## YMR310C – Putative methyltransferase YMR310C, Saccharomyces cerevisiae

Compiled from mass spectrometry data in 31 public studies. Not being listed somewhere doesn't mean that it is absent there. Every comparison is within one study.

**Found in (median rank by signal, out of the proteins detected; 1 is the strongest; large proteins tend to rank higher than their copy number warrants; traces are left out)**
- cultured cells	#2100 of 3900 (25 studies, middle half 1900 to 2400)

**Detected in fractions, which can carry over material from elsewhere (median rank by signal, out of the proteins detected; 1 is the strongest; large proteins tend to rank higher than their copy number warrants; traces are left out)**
- cultured cells, 78,000 g pellet	#820 of 2800 (1 study)
- cultured cells, 24,000 g pellet	#920 of 3400 (1 study)
- cultured cells, chromatin	#1100 of 4300 (2 studies, 860 to 1400)

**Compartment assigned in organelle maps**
- nucleus	yeast cells

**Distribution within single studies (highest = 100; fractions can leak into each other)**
- fractions of cultured cells: ER membranes, Rtn1 immunoisolation 100, carbonate-washed membranes 56, crude membranes 53, whole 28
- fractions of cultured cells: 24,000 g pellet 100, 78,000 g pellet 91, 12,000 g pellet 61, 6,000 g pellet 41, down to cytosol 9

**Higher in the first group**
- 2 h recovery vs YPE growth, wild type [Saccharomyces cerevisiae cells]: 1.9x (n=3)

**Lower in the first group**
- tunicamycin (4 h) vs untreated [wild-type Saccharomyces cerevisiae cells grown in SCD medium]: 2.2x (n=4)
- nitrogen limitation (C/N 30) vs carbon limitation [Saccharomyces cerevisiae chemostat cultures at dilution rate 0.2 per hour]: 2x (n=2)
- nitrogen limitation (C/N 50) vs carbon limitation [Saccharomyces cerevisiae chemostat cultures at dilution rate 0.2 per hour]: 2.7x (n=2)
- nitrogen limitation (C/N 115) vs carbon limitation [Saccharomyces cerevisiae chemostat cultures at dilution rate 0.2 per hour]: 2.3x (n=2)
- Zeocin vs untreated, in wild-type cells [chromatin fraction of alpha-factor G1-arrested Saccharomyces cerevisiae cells]: 1.4x (n=3)
- Hsf1 depletion with Msn2/Msn4 deletion vs control strain, at 42 °C for 30 min [Saccharomyces cerevisiae anchor-away strain cells]: 1.6x (n=3)
- desiccated and rehydrated soluble fraction vs total lysate [clarified lysate of Saccharomyces cerevisiae BY4742 cells from log-phase culture]: 1.9x (n=3)
- prior heat shock vs no heat shock, 1 h glucose starvation [haploid Saccharomyces cerevisiae cells grown in SCD medium]: 1.5x (n=4)

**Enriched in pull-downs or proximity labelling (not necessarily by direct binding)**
- Nhp2-myc pull-down vs control pull-down [anti-myc immunoprecipitates from Saccharomyces cerevisiae cells]: quantified only in Nhp2-myc IP (n=3)